Homo sapiens UBALD2, UBA-like domain-containing protein 2

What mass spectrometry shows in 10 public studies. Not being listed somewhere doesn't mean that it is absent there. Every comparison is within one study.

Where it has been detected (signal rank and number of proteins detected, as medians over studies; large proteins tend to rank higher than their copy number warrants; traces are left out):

• KMS-34 cells [#3200 of 4700 (1 study)]
• MD55A3 cells [#4200 of 7700 (1 study)]
• skin organoid epidermis [#4100 of 7100 (1 study)]
• lymphoma cell lines [#6200 of 9100 (1 study)]

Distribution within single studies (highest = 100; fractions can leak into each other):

• HCC1143 cells 100, HCC1419 cells 82, MDA-MB-157 cells 79, HCC38 cells 70, down to MCF7 cells 47
• TALL-104 cells 100, ALL-SIL cells 68, COG-LL-332h cells 66, DND-41 cells 59, down to NALM-16 cells 25

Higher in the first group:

• EBV infection (4 days) vs uninfected, in primary B cells isolated from human peripheral blood and cultured: 2x (n=3)
• EBV infection (7 days) vs uninfected, in primary B cells isolated from human peripheral blood and cultured: 1.9x (n=3)
• EBV infection (14 days) vs uninfected, in primary B cells isolated from human peripheral blood and cultured: 2.3x (n=3)
• EBV infection (28 days) vs uninfected, in primary B cells isolated from human peripheral blood and cultured: 2.1x (n=3)
• chronic heat stress 39 °C for 4 days vs 37 °C, Hsp90α knockout, in human HEK293T cells: 2.1x (n=3)
• MG132 vs DMSO in complete medium, in human HEK293T cells: 2.9x (n=4)
• MG132 vs DMSO in cysteine-free medium, in human HEK293T cells: 2.9x (n=4)

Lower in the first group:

• YKL-06-102 (24 h) vs DMSO, in human MM.1S multiple myeloma cells: 1.3x (n=2)